Zea mays A0A1D6K4M8 Non-specific lipid transfer protein-like 1

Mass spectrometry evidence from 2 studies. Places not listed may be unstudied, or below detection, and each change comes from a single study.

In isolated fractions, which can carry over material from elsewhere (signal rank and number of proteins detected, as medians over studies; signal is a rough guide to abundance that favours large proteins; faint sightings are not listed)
- leaf, depleted of abundant proteins — no. 160 of 2100 (1 study)
- root apoplast, apoplastic fluid — no. 170 of 1200 (1 study)

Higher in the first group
- RuBisCO-depleted leaf extracts of maize inbred B73 | drought (10 days) vs well-watered, in inbred B73 | 1.8-fold (n=3)